**ARPC4 – Actin-related protein 2/3 complex subunit 4 in Bos taurus**

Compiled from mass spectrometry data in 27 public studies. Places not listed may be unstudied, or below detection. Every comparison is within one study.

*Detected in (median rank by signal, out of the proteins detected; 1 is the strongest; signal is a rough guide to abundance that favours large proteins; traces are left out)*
* myoblasts | rank 97 of 4800 (1 study)
* peripheral blood lymphocytes | rank 68 of 1900 (1 study)
* submandibular gland | rank 140 of 3100 (1 study)
* milk somatic cells | rank 160 of 1500 (1 study)
* endometrial epithelial cells | rank 310 of 1700 (1 study)
* blood serum | rank 180 of 400 (1 study)
* granulosa cells | rank 640 of 4100 (1 study)
* MDBK cells | rank 620 of 3100 (1 study)
* MDBK cells (Bos taurus with Caprine alphaherpesvirus 1) | rank 620 of 3100 (1 study)
* liver | rank 330 of 720 (1 study)
* anterior pituitary | rank 800 of 3800 (1 study)
* soft palate epithelial cells (Bos taurus with Foot-and-mouth disease virus) | rank 660 of 2400 (1 study)
* cerebral cortex | rank 500 of 1200 (1 study)
* blastocyst | rank 690 of 2200 (2 studies, 420 to 960)
* rumen epithelium | rank 840 of 3000 (1 study)
* 8-12 cell embryo | rank 650 of 1600 (1 study)
* embryo | rank 680 of 1700 (1 study)
* vitreous humor | rank 580 of 1200 (1 study)
* kidney | rank 1200 of 5200 (1 study)
* arcuate nucleus | rank 1100 of 4300 (1 study)
* testis | rank 1200 of 4400 (1 study)
* 4-6 cell embryo | rank 710 of 1600 (1 study)
* corpus luteum | rank 740 of 1700 (1 study)
* cumulus cells | rank 960 of 2100 (1 study)
* sperm | rank 1000 of 2100 (2 studies, 1000 to 1100)

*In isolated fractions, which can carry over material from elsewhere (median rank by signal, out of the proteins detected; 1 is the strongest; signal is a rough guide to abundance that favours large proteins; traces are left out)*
* lens cortex, insoluble fraction | rank 190 of 1200 (1 study)
* uterine fluid, extracellular vesicles | rank 600 of 2100 (1 study)
* oviduct, decellularized extracellular matrix | rank 710 of 2500 (1 study)

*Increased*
* conventional differentiation medium vs undifferentiated myoblasts in myoblast medium [primary bovine myoblast lines derived from skeletal muscle and expanded in culture]: 1.6× (n=2)